NUP62 Nucleoporin 62, Sus scrofa [A0A287AZ57]

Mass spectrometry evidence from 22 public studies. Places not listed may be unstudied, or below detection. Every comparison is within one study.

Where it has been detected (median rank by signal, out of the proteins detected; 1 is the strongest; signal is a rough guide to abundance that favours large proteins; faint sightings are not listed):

* sperm — no. 610 of 1700 (1 study)
* pancreatic ductal organoids — no. 1400 of 8300 (1 study)
* granulosa cells — no. 1200 of 3700 (2 studies, 880 to 1400)
* endometrium — no. 1400 of 5100 (1 study)
* sperm — no. 930 of 1800 (1 study)
* peripheral blood mononuclear cells — no. 1200 of 2800 (1 study)
* fermented sausage (Sus scrofa with Lactococcus lactis) — no. 1100 of 1900 (1 study)
* longissimus dorsi muscle — no. 1800 of 5100 (1 study)
* ileum — no. 1500 of 3300 (1 study)
* airway leukocytes — no. 1500 of 2400 (1 study)
* breast — no. 1500 of 2200 (1 study)
* lung — no. 1700 of 2800 (2 studies, 460 to 2900)
* lung — no. 2200 of 4200 (2 studies, 1600 to 2700)
* right atrium — no. 2400 of 5200 (1 study)
* lung lower lobe — no. 1900 of 3200 (1 study)
* anterior pituitary cells — no. 2700 of 6400 (1 study)
* left atrium — no. 2400 of 5200 (1 study)
* lung upper lobe — no. 1800 of 2900 (1 study)
* stomach pylorus — no. 1900 of 3000 (1 study)
* proximal colon — no. 2100 of 3500 (1 study)
* right ventricle — no. 2600 of 5000 (1 study)
* left ventricle — no. 2600 of 5000 (1 study)
* cerebral cortex — no. 2700 of 4600 (1 study)
* liver — no. 3000 of 5600 (1 study)
* pancreas — no. 3600 of 6500 (2 studies, 3200 to 4000)